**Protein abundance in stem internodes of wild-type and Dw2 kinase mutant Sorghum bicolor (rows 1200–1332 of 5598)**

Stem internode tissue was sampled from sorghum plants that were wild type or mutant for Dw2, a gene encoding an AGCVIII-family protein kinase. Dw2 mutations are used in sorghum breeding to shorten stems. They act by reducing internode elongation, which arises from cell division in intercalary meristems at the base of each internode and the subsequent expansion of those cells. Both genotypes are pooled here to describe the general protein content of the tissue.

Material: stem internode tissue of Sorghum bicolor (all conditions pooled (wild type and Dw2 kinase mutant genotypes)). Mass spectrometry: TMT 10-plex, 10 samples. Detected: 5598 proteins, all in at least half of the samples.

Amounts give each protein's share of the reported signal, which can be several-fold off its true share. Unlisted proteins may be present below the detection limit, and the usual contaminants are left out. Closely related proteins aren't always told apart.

1200. Sobic.005G220000.2, Arabidopsis DEAD box RNA helicase family protein Rice retrotransposon protein, putative, unclassified, expressed  210 ppm
1201. Sobic.006G236700.1, Arabidopsis ATP binding cassette subfamily B19 Rice multidrug resistance protein, putative, expressed  210 ppm
1202. Sobic.006G129000.1, Arabidopsis Rice ATP/GTP binding protein, putative, expressed  210 ppm
1203. Sobic.007G039400.1, Arabidopsis Tyrosyl-tRNA synthetase, class Ib, bacterial/mitochondrial Rice tRNA synthetase, putative, expressed  210 ppm
1204. Sobic.003G123000.2, Arabidopsis SWAP (Suppressor-of-White-APricot)/surp domain-containing protein / ubiquitin family protein Rice splicing factor 3 subunit 1, putative, expressed  210 ppm
1205. Sobic.004G310300.1, Arabidopsis phosphate transporter 3  210 ppm
1206. Sobic.002G359900.2, Arabidopsis Nuclear transport factor 2 (NTF2) family protein with RNA binding (RRM-RBD-RNP motifs) domain Rice nuclear transport factor 2, putative, expressed  210 ppm
1207. Sobic.002G043300.2, Arabidopsis syntaxin of plants 131 Rice syntaxin, putative, expressed  210 ppm
1208. Sobic.004G203900.1, Arabidopsis beta-ketoacyl reductase 1 Rice oxidoreductase, short chain dehydrogenase/reductase family, putative, expressed  210 ppm
1209. Sobic.003G203500.1, Arabidopsis aldehyde dehydrogenase 2C4 Rice aldehyde dehydrogenase, putative, expressed  210 ppm
1210. Sobic.004G314500.1, Arabidopsis D-cysteine desulfhydrase Rice 1-aminocyclopropane-1-carboxylate deaminase, putative, expressed  210 ppm
1211. Sobic.001G429600.1, Arabidopsis ARM repeat superfamily protein Rice HEAT repeat family protein, putative, expressed  210 ppm
1212. Sobic.004G247000.1, Arabidopsis glutamine synthase clone R1 Rice glutamine synthetase, catalytic domain containing protein, expressed  210 ppm
1213. Sobic.004G161900.1, Arabidopsis acetyl-CoA synthetase Rice AMP-binding enzyme, putative, expressed  210 ppm
1214. Sobic.001G216200.1, Arabidopsis basic transcription factor 3 Rice transcription factor BTF3, putative, expressed  210 ppm
1215. Sobic.001G373800.1, Arabidopsis ARM repeat superfamily protein Rice MIF4G domain containing protein, putative, expressed  210 ppm
1216. Sobic.002G214600.1, Arabidopsis chaperonin 20 Rice chaperonin, putative, expressed  210 ppm
1217. Sobic.002G383800.1, Arabidopsis GTP-binding protein-related Rice GTP-binding protein, putative, expressed  210 ppm
1218. Sobic.001G030400.2, Arabidopsis Protein kinase protein with tetratricopeptide repeat domain Rice protein kinase family protein, putative, expressed  210 ppm
1219. Sobic.005G222000.1, Arabidopsis ARM repeat superfamily protein Rice protein transporter, putative, expressed  210 ppm
1220. Sobic.009G052100.1, Arabidopsis gamma-tubulin complex protein 2 Rice tubulin/FtsZ domain containing protein, putative, expressed  210 ppm
1221. Sobic.009G220000.1, Arabidopsis Pyridoxal-5\-phosphate-dependent enzyme family protein Rice threonine synthase, chloroplast precursor, putative, expressed  210 ppm
1222. Sobic.004G155100.1, Arabidopsis gamma carbonic anhydrase-like 2 Rice uncharacterized protein MJ0304, putative, expressed  210 ppm
1223. Sobic.010G120300.1, Arabidopsis Rice tm-1GCR237 protein, putative, expressed  210 ppm
1224. Sobic.004G272400.1, Arabidopsis AAA-type ATPase family protein Rice AAA-type ATPase family protein, putative, expressed  210 ppm
1225. Sobic.001G350400.3, Arabidopsis transthyretin-like protein Rice steroid binding protein, putative, expressed  210 ppm
1226. Sobic.003G301000.1, Arabidopsis SGS domain-containing protein Rice SGS domain containing protein, expressed  210 ppm
1227. Sobic.007G106500.2, Arabidopsis phosphoenolpyruvate carboxylase 1 Rice phosphoenolpyruvate carboxylase, putative, expressed  210 ppm
1228. Sobic.003G014500.2, Arabidopsis NRAMP metal ion transporter family protein Rice ethylene-insensitive protein, putative, expressed  210 ppm
1229. Sobic.003G217632.1, Arabidopsis Protein of unknown function, DUF642 Rice expressed protein  210 ppm
1230. Sobic.007G106400.2, Arabidopsis multiprotein bridging factor 1A Rice endothelial differentiation-related factor 1, putative, expressed  210 ppm
1231. Sobic.007G146600.1, Arabidopsis sec34-like family protein Rice conserved oligomeric Golgi complex component 3, putative, expressed  210 ppm
1232. Sobic.009G008800.1, Arabidopsis xylem cysteine peptidase 1 Rice xylem cysteine proteinase 2 precursor, putative, expressed  200 ppm
1233. Sobic.008G113900.1, Arabidopsis Rice AGAP002737-PA, putative, expressed  200 ppm
1234. Sobic.009G164000.2, Arabidopsis Cysteinyl-tRNA synthetase, class Ia family protein Rice cysteinyl-tRNA synthetase, putative, expressed  200 ppm
1235. Sobic.001G243100.2, Arabidopsis RmlC-like cupins superfamily protein Rice 1,2-dihydroxy-3-keto-5-methylthiopentene dioxygenase protein, putative, expressed  200 ppm
1236. Sobic.005G100800.1, Arabidopsis NagB/RpiA/CoA transferase-like superfamily protein Rice initiation factor 2 subunit family domain containing protein, expressed  200 ppm
1237. Sobic.002G306900.1, Arabidopsis Nucleoside diphosphate kinase family protein Rice nucleoside diphosphate kinase, putative, expressed  200 ppm
1238. Sobic.001G390900.1, Arabidopsis glucose-6-phosphate dehydrogenase 4 Rice glucose-6-phosphate 1-dehydrogenase, chloroplast precursor, putative, expressed  200 ppm
1239. Sobic.003G284000.2, Arabidopsis SNF1 kinase homolog 10 Rice CAMK_KIN1/SNF1/Nim1_like_AMPKh.3 - CAMK includes calcium/calmodulin depedent protein kinases, expressed  200 ppm
1240. Sobic.K031400.1, Arabidopsis Plant mitochondrial ATPase, F0 complex, subunit 8 protein Rice ATP synthase protein YMF19, putative, expressed  200 ppm
1241. Sobic.002G426100.1, Arabidopsis aldehyde dehydrogenase 22A1 Rice aldehyde dehydrogenase, putative, expressed  200 ppm
1242. Sobic.005G165500.3, Arabidopsis Subtilase family protein Rice OsSub18 - Putative Subtilisin homologue, expressed  200 ppm
1243. Sobic.001G290500.1, Arabidopsis BR-signaling kinase 2 Rice protein kinase family protein, putative, expressed  200 ppm
1244. Sobic.004G202100.1, Arabidopsis isocitrate dehydrogenase 1 Rice dehydrogenase, putative, expressed  200 ppm
1245. Sobic.002G279500.2, Arabidopsis synaptotagmin A Rice NTMC2Type1.2 protein, putative, expressed  200 ppm
1246. Sobic.007G184600.2, Arabidopsis Ribosomal L38e protein family Rice 60S ribosomal protein L38, putative, expressed  200 ppm
1247. Sobic.001G264400.1, Arabidopsis heat shock protein 21 Rice hsp20/alpha crystallin family protein, putative, expressed  200 ppm
1248. Sobic.001G132000.1, Arabidopsis Fumarylacetoacetate (FAA) hydrolase family Rice fumarylacetoacetase, putative, expressed  200 ppm
1249. Sobic.004G138800.1, Arabidopsis PREFOLDIN 1 Rice prefoldin subunit, putative, expressed  200 ppm
1250. Sobic.009G212300.1, Arabidopsis eukaryotic translation initiation factor 2 Rice eukaryotic translation initiation factor 3 subunit F, putative, expressed  200 ppm
1251. Sobic.004G009600.1, Arabidopsis transcription regulatory protein SNF2, putative Rice SNF2 family N-terminal domain containing protein, expressed  200 ppm
1252. Sobic.010G147600.1, Arabidopsis VIRB2-interacting protein 2 Rice reticulon domain containing protein, putative, expressed  200 ppm
1253. Sobic.006G185700.2, Arabidopsis copper chaperone for SOD1 Rice copper chaperone for superoxide dismutase, putative, expressed  200 ppm
1254. Sobic.006G274600.1, Arabidopsis exocyst subunit exo70 family protein A1 Rice exo70 exocyst complex subunit, putative, expressed  200 ppm
1255. Sobic.004G216400.1, Arabidopsis RAN GTPase activating protein 1 Rice RAN GTPase-activating protein 1, putative, expressed  200 ppm
1256. Sobic.004G088400.3, Arabidopsis NSP (nuclear shuttle protein)-interacting GTPase Rice GTPase-activating protein, putative, expressed  200 ppm
1257. Sobic.003G166500.2, Arabidopsis NAD(P)-binding Rossmann-fold superfamily protein Rice NAD dependent epimerase/dehydratase family protein, putative, expressed  200 ppm
1258. Sobic.004G335000.1, Arabidopsis regulatory particle triple-A ATPase 5A Rice 26S protease regulatory subunit 6A, putative, expressed  200 ppm
1259. Sobic.006G095200.2, Arabidopsis Microsomal signal peptidase 25 kDa subunit (SPC25) Rice signal peptidase complex subunit 2, putative, expressed  200 ppm
1260. Sobic.001G433800.2, Arabidopsis TOPLESS-related 1 Rice lissencephaly type-1-like homology motif, putative, expressed  200 ppm
1261. Sobic.009G020500.1, Arabidopsis Rice expressed protein  200 ppm
1262. Sobic.010G212200.1, Arabidopsis NAD(P)-binding Rossmann-fold superfamily protein Rice synthase, putative, expressed  200 ppm
1263. Sobic.003G169100.1, Arabidopsis photosystem II reaction center protein B Rice photosystem II P680 chlorophyll A apoprotein, putative, expressed  200 ppm
1264. Sobic.001G467300.3, Arabidopsis Ribosomal protein S3Ae Rice 40S ribosomal protein S3a, putative, expressed  200 ppm
1265. Sobic.003G130000.1, Arabidopsis translocase of the outer mitochondrial membrane 40 Rice outer mitochondrial membrane porin, putative, expressed  200 ppm
1266. Sobic.006G242100.1, Arabidopsis Nucleotide-diphospho-sugar transferases superfamily protein Rice glycosyltransferase family 43 protein, putative, expressed  200 ppm
1267. Sobic.004G202300.1, Arabidopsis eukaryotic translation initiation factor 4B1 Rice eukaryotic translation initiation factor 4B, putative, expressed  200 ppm
1268. Sobic.004G085200.1, Arabidopsis Alba DNA/RNA-binding protein Rice protein of unknown function domain containing protein, expressed  200 ppm
1269. Sobic.010G213200.1, Arabidopsis Transducin/WD40 repeat-like superfamily protein Rice WD domain, G-beta repeat domain containing protein, expressed  200 ppm
1270. Sobic.002G073700.4, Arabidopsis sterol methyltransferase 1 Rice cycloartenol-C-24-methyltransferase 1, putative, expressed  200 ppm
1271. Sobic.010G189800.1, Arabidopsis microtubule-associated proteins 65-1 Rice microtubule associated protein, putative, expressed  200 ppm
1272. Sobic.003G322200.1, Arabidopsis pentatricopeptide repeat 336 Rice membrane-associated salt-inducible protein, putative, expressed  200 ppm
1273. Sobic.005G010300.1, Arabidopsis Rice expressed protein  200 ppm
1274. Sobic.001G412500.1, Arabidopsis Rice expressed protein  200 ppm
1275. Sobic.001G432300.1, Arabidopsis HIS HF Rice imidazole glycerol phosphate synthase hisHF, chloroplast precursor, putative, expressed  200 ppm
1276. Sobic.009G127800.1, Arabidopsis Protein of unknown function (DUF630 and DUF632) Rice BZIP protein, putative, expressed  200 ppm
1277. Sobic.001G157600.1, Arabidopsis Transducin/WD40 repeat-like superfamily protein Rice WD domain, G-beta repeat domain containing protein, expressed  200 ppm
1278. Sobic.001G495200.1, Arabidopsis glutathione reductase Rice glutathione reductase, putative, expressed  200 ppm
1279. Sobic.007G059900.1, Arabidopsis Regulator of Vps4 activity in the MVB pathway protein Rice DUF292 domain containing protein, expressed  200 ppm
1280. Sobic.009G141800.1, Arabidopsis CYTOCHROME C-1 Rice cytochrome c, putative, expressed  200 ppm
1281. Sobic.005G018800.1, Arabidopsis Rice expressed protein  200 ppm
1282. Sobic.010G220200.1  200 ppm
1283. Sobic.004G071000.1, Arabidopsis GroES-like zinc-binding alcohol dehydrogenase family protein Rice dehydrogenase, putative, expressed  200 ppm
1284. Sobic.004G232700.1, Arabidopsis Lipase/lipooxygenase, PLAT/LH2 family protein Rice wound/stress protein, putative, expressed  200 ppm
1285. Sobic.001G536000.1, Arabidopsis actin-related protein 4 Rice actin, putative, expressed  200 ppm
1286. Sobic.002G386700.1, Arabidopsis emp24/gp25L/p24 family/GOLD family protein Rice emp24/gp25L/p24 family protein, putative, expressed  200 ppm
1287. Sobic.003G391600.1, Arabidopsis AMP-dependent synthetase and ligase family protein Rice AMP-binding domain containing protein, expressed  200 ppm
1288. Sobic.002G116300.1, Arabidopsis poly(ADP-ribose) polymerase 2 Rice poly synthetase 1, putative, expressed  200 ppm
1289. Sobic.007G224900.3, Arabidopsis ortholog of human splicing factor SC35 Rice RNA recognition motif containing protein, expressed  200 ppm
1290. Sobic.002G112300.1, Arabidopsis Subtilisin-like serine endopeptidase family protein Rice subtilisin-like protease, putative, expressed  190 ppm
1291. Sobic.001G420200.1, Arabidopsis U1 small nuclear ribonucleoprotein-70K Rice transposon protein, putative, CACTA, En/Spm sub-class, expressed  190 ppm
1292. Sobic.006G254300.1, Arabidopsis Regulator of chromosome condensation (RCC1) family protein Rice RCC2, putative, expressed  190 ppm
1293. Sobic.007G139600.1, Arabidopsis Protein of unknown function (DUF1336) Rice DUF1336 domain containing protein, expressed  190 ppm
1294. Sobic.007G186000.1, Arabidopsis Radical SAM superfamily protein Rice radical SAM enzyme, putative, expressed  190 ppm
1295. Sobic.002G206800.2, Arabidopsis HAD-superfamily hydrolase, subfamily IG, 5\-nucleotidase Rice 5-nucleotidase domain-containing protein, putative, expressed  190 ppm
1296. Sobic.003G195000.1, Arabidopsis FTSH protease 4 Rice OsFtsH5 FtsH protease, homologue of AtFtsH4, expressed  190 ppm
1297. Sobic.009G101700.2, Arabidopsis Ribosomal protein S7e family protein Rice 40S ribosomal protein S7, putative, expressed  190 ppm
1298. Sobic.006G029800.1, Arabidopsis lactoylglutathione lyase family protein / glyoxalase I family protein Rice glyoxalase family protein, putative, expressed  190 ppm
1299. Sobic.002G297000.1, Arabidopsis Molybdenum cofactor sulfurase family protein Rice MOSC domain-containing protein, mitochondrial precursor, putative, expressed  190 ppm
1300. Sobic.003G435500.3, Arabidopsis Rice expressed protein  190 ppm
1301. Sobic.009G030300.2, Arabidopsis Tetratricopeptide repeat (TPR)-like superfamily protein Rice RNA polymerase II-associated protein 3, putative, expressed  190 ppm
1302. Sobic.003G410200.1, Arabidopsis ubiquitin-conjugating enzyme 27 Rice ubiquitin-conjugating enzyme E2-22 kDa, putative, expressed  190 ppm
1303. Sobic.004G319000.1, Arabidopsis Subtilase family protein Rice OsSub22 - Putative Subtilisin homologue, expressed  190 ppm
1304. Sobic.002G194100.1, Arabidopsis annexin 5 Rice annexin, putative, expressed  190 ppm
1305. Sobic.009G118400.1, Arabidopsis RNA-binding protein-defense related 1 Rice RNA recognition motif containing protein, putative, expressed  190 ppm
1306. Sobic.002G117700.1, Arabidopsis heteroglycan glucosidase 1 Rice glycosyl hydrolase, family 31, putative, expressed  190 ppm
1307. Sobic.003G290000.1, Arabidopsis phosphofructokinase 3 Rice 6-phosphofructokinase, putative, expressed  190 ppm
1308. Sobic.003G428400.4, Arabidopsis glycoside hydrolase family 2 protein Rice beta-galactosidase, putative, expressed  190 ppm
1309. Sobic.002G071400.1, Arabidopsis RNA binding  190 ppm
1310. Sobic.001G521850.1, Arabidopsis FASCICLIN-like arabinogalactan-protein 10 Rice fasciclin-like arabinogalactan protein, putative, expressed  190 ppm
1311. Sobic.007G213400.1, Arabidopsis Rice  190 ppm
1312. Sobic.006G271300.1, Arabidopsis Calcium-dependent lipid-binding (CaLB domain) family protein Rice C2 domain containing protein, putative, expressed  190 ppm
1313. Sobic.001G288800.1, Arabidopsis nonsense-mediated mRNA decay NMD3 family protein Rice nonsense-mediated mRNA decay protein 3, putative, expressed  190 ppm
1314. Sobic.003G005200.1, Arabidopsis Synaptobrevin family protein Rice 25.3 kDa vesicle transport protein, putative, expressed  190 ppm
1315. Sobic.001G397400.1, Arabidopsis acyl-activating enzyme 7 Rice AMP-binding enzyme, putative, expressed  190 ppm
1316. Sobic.003G196200.3, Arabidopsis translation elongation factor Ts (EF-Ts), putative Rice elongation factor TS family protein, expressed  190 ppm
1317. Sobic.001G196700.1, Arabidopsis Serine carboxypeptidase S28 family protein Rice OsProCP3 - Putative Lysosomal Pro-x Carboxypeptidase homologue, expressed  190 ppm
1318. Sobic.003G306100.1, Arabidopsis chorismate mutase 1 Rice chorismate mutase, chloroplast precursor, putative, expressed  190 ppm
1319. Sobic.001G047800.1, Arabidopsis Cytochrome bd ubiquinol oxidase, 14kDa subunit Rice cytochrome b-c1 complex subunit 7, putative, expressed  190 ppm
1320. Sobic.010G132300.1, Arabidopsis Rice CDK5RAP3, putative, expressed  190 ppm
1321. Sobic.003G048600.1, Arabidopsis glutaredoxin 4 Rice OsGrx_S15.1 - glutaredoxin subgroup II, expressed  190 ppm
1322. Sobic.007G051000.1, Arabidopsis NADH-ubiquinone oxidoreductase-related Rice mitochondrial NADH-ubiquinone oxidoreductase, putative, expressed  190 ppm
1323. Sobic.003G031200.1, Arabidopsis Translation initiation factor SUI1 family protein Rice translation initiation factor SUI1, putative, expressed  190 ppm
1324. Sobic.003G233600.1, Arabidopsis Zn-dependent exopeptidases superfamily protein Rice aspartyl aminopeptidase, putative, expressed  190 ppm
1325. Sobic.007G061700.1, Arabidopsis zinc ion binding Rice vacuolar protein sorting-associated protein 18, putative, expressed  190 ppm
1326. Sobic.002G429700.1, Arabidopsis AMP deaminase, putative / myoadenylate deaminase, putative Rice AMP deaminase, putative, expressed  190 ppm
1327. Sobic.005G164700.1, Arabidopsis H/ACA ribonucleoprotein complex, subunit Gar1/Naf1 protein Rice h/ACA ribonucleoprotein complex subunit 1-like protein 1, putative, expressed  190 ppm
1328. Sobic.006G282200.2, Arabidopsis Ribophorin I Rice dolichyl-diphosphooligosaccharide--protein glycosyltransferase 67 kDasubunit precursor, putative, expressed  190 ppm
1329. Sobic.001G100400.3, Arabidopsis Ribosomal protein L7/L12, oligomerisation  190 ppm
1330. Sobic.001G005800.1, Arabidopsis Ku80 family protein Rice KAP-2, putative, expressed  190 ppm
1331. Sobic.010G041400.1, Arabidopsis phosphofructokinase 3 Rice 6-phosphofructokinase, putative, expressed  190 ppm
1332. Sobic.002G276900.1, Arabidopsis Cyclin-like family protein Rice transcription initiation factor IIB, putative, expressed  190 ppm